**Crybg1 (Crystallin beta-gamma domain containing 1) in Mus musculus [A0A0G2JG52]**

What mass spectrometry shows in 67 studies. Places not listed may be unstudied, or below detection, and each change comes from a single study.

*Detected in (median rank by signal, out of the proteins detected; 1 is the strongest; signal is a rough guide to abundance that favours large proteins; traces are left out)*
• LM3 cells  no. 1200 of 5800 (1 study)
• kidney medullary cells  no. 1200 of 4200 (1 study)
• C2C12 cells  no. 1400 of 6100 (2 studies, 820 to 2100)
• podocytes  no. 1700 of 7400 (1 study)
• iKras PDAC cells  no. 1400 of 5100 (1 study)
• skin  no. 1600 of 5400 (2 studies, 1300 to 1900)
• nucleus pulposus  no. 1500 of 4300 (1 study)
• cytotoxic T cells  no. 1800 of 6300 (4 studies, 1200 to 2200)
• induced regulatory T cells  no. 1500 of 3800 (1 study)
• Th2 cells  no. 2100 of 7200 (2 studies, 1800 to 2300)
• IMG microglial cells  no. 2200 of 8100 (1 study)
• mIMCD-3 cells  no. 2000 of 4700 (1 study)
• pancreatic cancer cells  no. 2800 of 7100 (1 study)
• hepatoma cells  no. 3300 of 8600 (1 study)
• ileum  no. 2800 of 6100 (1 study)
• intestinal epithelial cells  no. 3100 of 7300 (1 study)
• fibroblasts  no. 2600 of 4800 (1 study)
• full-grown oocytes  no. 2500 of 4200 (1 study)
• intestinal crypts  no. 2600 of 4100 (1 study)
• spermatogonia  no. 2800 of 4600 (1 study)
• blood myeloid cells  no. 3200 of 6000 (1 study)
• KPK cells  no. 2500 of 3700 (1 study)
• liver  no. 3400 of 6600 (11 studies, middle half 2500 to 4100)
• colon  no. 3700 of 7500 (1 study)
• brain  no. 4200 of 9200 (2 studies, 3700 to 4600)
• CD8+ T cells  no. 3500 of 6600 (6 studies, 1100 to 5000)
• hepatocytes  no. 3700 of 7100 (2 studies, 3600 to 3900)
• proximal colon  no. 3400 of 5900 (1 study)
• distal colon  no. 3500 of 6000 (1 study)
• CD4+ T cells  no. 4300 of 7100 (5 studies, 3500 to 4400)
• lymph node T cells  no. 4300 of 7000 (1 study)
• stomach  no. 4700 of 7700 (3 studies, 4400 to 4700)
• kidney  no. 5200 of 9400 (2 studies, 4700 to 5700)
• mini-oocytes  no. 4200 of 6000 (1 study)
• large intestine  no. 4600 of 7300 (1 study)
• MIN6 cells  no. 5000 of 8300 (1 study)
• gonadal white adipocytes  no. 4900 of 7600 (1 study)
• intestine  no. 5200 of 7800 (2 studies, 4800 to 5600)

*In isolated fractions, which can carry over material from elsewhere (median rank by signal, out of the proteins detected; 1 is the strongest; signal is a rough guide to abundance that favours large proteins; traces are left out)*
• C2C12 cells, nucleus  no. 1100 of 5800 (1 study)

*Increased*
• TLR9 ligand added vs none, in wild-type B cells stimulated with anti-IgM and anti-CD40, in splenic CD23+ B cells from mice, purified and stimulated in vitro: 1.4-fold (n=4)
• TLR9 ligand added vs none, in Rock1 knockout B cells stimulated with anti-IgM and anti-CD40, in splenic CD23+ B cells from mice, purified and stimulated in vitro: 1.4-fold (n=4)
• Zbed6 knockout vs wild type, in C2C12 mouse myoblast cells: 2.6-fold
• CDAHFD vs regular chow, in liver of mice: 1.6-fold (n=6)
• hepatocyte Tsc1 knockout with RagA GTP vs wild type, in livers of adult female mice after 24 h fasting: 2.2-fold (n=4)
• 450 mOsm/l medium vs 350 mOsm/l control, both at 37 °C, in quiescent primary lung fibroblasts from mice, grown to confluence in culture: 1.8-fold (n=2)
• LPS (100 ng/ml, 24 h) vs untrained, in macrophages differentiated in culture from mouse Hoxb8 progenitors with M-CSF: 1.7-fold (n=4)
• poly(I:C) (10 µg/ml, 24 h) vs untrained, in macrophages differentiated in culture from mouse Hoxb8 progenitors with M-CSF: 2.1-fold (n=4)

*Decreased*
• trametinib plus nintedanib (3 days) vs untreated, in secreted proteins in concentrated culture supernatant of mouse 9091 pancreatic cancer cells: 2.2-fold (n=3)
• trametinib plus nintedanib (7 days) vs untreated, in secreted proteins in concentrated culture supernatant of mouse 9091 pancreatic cancer cells: 3.1-fold (n=3)
• anti-IgM + anti-CD40 (40 h) vs naive, in B cells purified from lymph nodes of adult C57BL/6 mice: 5.2-fold (n=3)
• anti-IgM + anti-CD40 + IL-4 (40 h) vs naive, in B cells purified from lymph nodes of adult C57BL/6 mice: 3.3-fold (n=3)
• LPS plus dexamethasone vs LPS alone (24 h), in bone marrow-derived macrophages differentiated in vitro with M-CSF from C57BL/6J mice: 1.6-fold (n=4)
• Kdm5b knockout pool vs wild type, in immortalized adult-derived mouse microglial (IMG) cells: 1.5-fold (n=3)
• 4F mini-oocytes (day 21) vs in vivo fully grown oocytes, in oocyte-like cells (mini-oocytes) induced in culture from mouse embryonic stem cells vs fully grown oocytes collected from ovaries of mice: 3.3-fold (n=3)
• 8F mini-oocytes (day 21) vs in vivo fully grown oocytes, in oocyte-like cells (mini-oocytes) induced in culture from mouse embryonic stem cells vs fully grown oocytes collected from ovaries of mice: 4.3-fold (n=3)
• 4 weeks vs 1 week of age, in spleen of C57BL/6J mice: 2.2-fold (n=10)

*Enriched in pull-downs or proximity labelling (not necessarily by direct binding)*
• 3XFLAG-YAP pull-down vs 3XFLAG-Ruby pull-down, in anti-FLAG pull-downs from conditionally immortalized mouse podocytes (hsMPs) expressing 3XFLAG-tagged protein: quantified only in YAP bait (n=5)
• 3XFLAG-TAZ pull-down vs 3XFLAG-Ruby pull-down, in anti-FLAG pull-downs from conditionally immortalized mouse podocytes (hsMPs) expressing 3XFLAG-tagged protein: quantified only in TAZ bait (n=5)

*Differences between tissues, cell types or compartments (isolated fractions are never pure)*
• kidney vs brain, in Mus musculus: 1.7-fold lower (n=2)
• liver vs brain, in Mus musculus: 1.4-fold lower (n=2)

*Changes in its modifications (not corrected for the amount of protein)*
• S1007 phosphorylation (A0A0G2JG52): HBSS starvation (1 h) vs fed DMEM, in ULK1-re-expressing cells, in ULK1/ULK2 double knockout mouse embryonic fibroblasts: 1.6-fold lower (n=5)
• S1026 phosphorylation (A0A0G2JG52): HBSS starvation (1 h) vs fed DMEM, in ULK1-re-expressing cells, in ULK1/ULK2 double knockout mouse embryonic fibroblasts: 2-fold lower (n=5)
• S22 phosphorylation (E9PVP1): 32 °C vs 37 °C, both in 350 mOsm/l medium, in quiescent primary lung fibroblasts from mice, grown to confluence in culture: 1.7-fold lower (n=2)
• S406 phosphorylation (A0A0G2JG52): insulin (100 nM, 10 min) vs no insulin, in control cells, in mouse 3T3-L1 adipocytes differentiated in culture: 2.7-fold higher (n=6)
• S406 phosphorylation (A0A0G2JG52): dexamethasone vs untreated, both unstimulated, in mouse 3T3-L1 adipocytes differentiated in culture: 3.3-fold higher (n=4)
• S489 phosphorylation (A0A0G2JG52): insulin (100 nM, 10 min) vs no insulin, in dexamethasone-treated cells, in mouse 3T3-L1 adipocytes differentiated in culture: 1.9-fold higher (n=4)
• S489 phosphorylation (A0A0G2JG52): dexamethasone vs untreated, both insulin-stimulated, in mouse 3T3-L1 adipocytes differentiated in culture: 3.4-fold higher (n=4)
• S489 phosphorylation (A0A0G2JG52): TNF vs untreated, both insulin-stimulated, in mouse 3T3-L1 adipocytes differentiated in culture: 2-fold higher (n=4)
• S489 phosphorylation (A0A0G2JG52): dexamethasone vs untreated, both unstimulated, in mouse 3T3-L1 adipocytes differentiated in culture: 2.3-fold higher (n=4)
• S489 phosphorylation (A0A0G2JG52): TNF vs untreated, both unstimulated, in mouse 3T3-L1 adipocytes differentiated in culture: 2.7-fold higher (n=4)
• S490 phosphorylation (A0A0G2JG52): human ULK1 re-expression vs vector control, both starved in HBSS, in ULK1/ULK2 double knockout mouse embryonic fibroblasts: 1.9-fold lower (n=5)
• S502 phosphorylation (A0A0G2JG52): human ULK1 re-expression vs vector control, both starved in HBSS, in ULK1/ULK2 double knockout mouse embryonic fibroblasts: 1.9-fold lower (n=5)
• S507 and/or T511 phosphorylation (E9PVP1): 450 mOsm/l medium vs 350 mOsm/l control, both at 37 °C, in quiescent primary lung fibroblasts from mice, grown to confluence in culture: 1.9-fold higher (n=2)
• S881 phosphorylation (A0A0G2JG52): dexamethasone vs untreated, both insulin-stimulated, in mouse 3T3-L1 adipocytes differentiated in culture: 2.8-fold higher (n=4)
• S881 phosphorylation (A0A0G2JG52): TNF vs untreated, both insulin-stimulated, in mouse 3T3-L1 adipocytes differentiated in culture: 1.6-fold higher (n=4)
• S881 phosphorylation (A0A0G2JG52): dexamethasone vs untreated, both unstimulated, in mouse 3T3-L1 adipocytes differentiated in culture: 2.7-fold higher (n=4)
• S881 phosphorylation (A0A0G2JG52): TNF vs untreated, both unstimulated, in mouse 3T3-L1 adipocytes differentiated in culture: 1.5-fold higher (n=4)
• S881 phosphorylation (A0A0G2JG52): human ULK1 re-expression vs vector control, both starved in HBSS, in ULK1/ULK2 double knockout mouse embryonic fibroblasts: 1.9-fold lower (n=5)
• T1025 phosphorylation (A0A0G2JG52): HBSS starvation (1 h) vs fed DMEM, in ULK1-re-expressing cells, in ULK1/ULK2 double knockout mouse embryonic fibroblasts: 1.9-fold lower (n=5)
• T1029 phosphorylation (A0A0G2JG52): HBSS starvation (1 h) vs fed DMEM, in ULK1-re-expressing cells, in ULK1/ULK2 double knockout mouse embryonic fibroblasts: 2.1-fold lower (n=5)
• T1029 phosphorylation (A0A0G2JG52): human ULK1 re-expression vs vector control, both starved in HBSS, in ULK1/ULK2 double knockout mouse embryonic fibroblasts: 1.9-fold lower (n=5)
• T394 phosphorylation (A0A0G2JG52): dexamethasone vs untreated, both insulin-stimulated, in mouse 3T3-L1 adipocytes differentiated in culture: 6.4-fold higher (n=4)
• T885 phosphorylation (A0A0G2JG52): HBSS starvation (1 h) vs fed DMEM, in ULK1-re-expressing cells, in ULK1/ULK2 double knockout mouse embryonic fibroblasts: 1.6-fold lower (n=5)